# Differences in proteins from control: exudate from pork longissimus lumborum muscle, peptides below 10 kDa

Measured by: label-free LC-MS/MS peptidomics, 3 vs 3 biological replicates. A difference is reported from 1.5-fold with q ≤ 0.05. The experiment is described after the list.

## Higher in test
• Myosin light chain 1 (MYL1) [A0A287BJF1]	13-fold
• Apolipoprotein A-I (APOA1) [P18648]	7-fold
• Myosin light chain kinase 2, skeletal/cardiac muscle (MYLK2) [F1S7H3]	6.8-fold
• Peptidyl-prolyl cis-trans isomerase A (PPIA) [P62936]	4.4-fold

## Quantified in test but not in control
• Ubiquitin-ribosomal protein eL40 fusion protein (UBA52/UBC) [P63053]	3/3 replicates

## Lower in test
• AMP deaminase (AMPD1) [B5SYT7]	28-fold
• Nebulin (NEB) [F1SHX0]	23-fold
• PDZ and LIM domain 7 (PDLIM7) [A0A287AZ96]	21-fold
• Protein phosphatase 1 regulatory inhibitor subunit 1A (PPP1R1A) [A0A5G2QUU7]	19-fold
• Troponin I2, fast skeletal type (TNNI2) [A0A287AGJ6]	8.5-fold
• Uncharacterized protein (LDB3) [A0A287AM97]	8.4-fold
• Cardiomyopathy associated 5 (CMYA5) [I3LPD6]	6.8-fold
• CBM20 domain-containing protein (STBD1) [F1RYS9]	6.3-fold
• PDZ and LIM domain 5 (PDLIM5) [A0A287A7G2]	6.1-fold
• Myomesin 1 (MYOM1) [A0A5G2QUK3]	5.4-fold
• Glycogenin 1 (GYG1) [F1SKC4]	4.7-fold

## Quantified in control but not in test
• Cytochrome c oxidase subunit NDUFA4 (NDUFA4) [I3LJI1]	3/3 replicates
• Myosin light chain, phosphorylatable, fast skeletal muscle (MYLPF) [A0A287A6F0]	3/3 replicates
• Elongation factor 1-alpha (EEF1A1) [A0A288CG57]	3/3 replicates
• SERPINE1 mRNA binding protein 1 (SERBP1) [A0A5G2QNW1]	3/3 replicates
• Uncharacterized protein (MYOM2) [F1RVL5]	3/3 replicates

What differed: storage at 25 C for 15 hours vs fresh. Loin steaks from crossbred, castrated male pigs were left at room temperature (25 °C) for 15 hours, long enough to spoil. Their drip was compared with drip from freshly cut meat. The naturally occurring peptides below 10 kDa were analysed without enzyme digestion and assigned to their parent proteins.

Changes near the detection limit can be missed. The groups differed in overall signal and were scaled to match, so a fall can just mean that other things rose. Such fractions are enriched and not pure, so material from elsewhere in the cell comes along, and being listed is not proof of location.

Fragments of AMP deaminase, nebulin, PDLIM7 and PPP1R1A fall sharply, while myosin light chain 1 and apolipoprotein A-I peptides rise. Overall peptide signal was somewhat weaker in drip from this warm-stored meat. Some peptides that appear lost, especially scarcer ones, may simply have fallen below detection.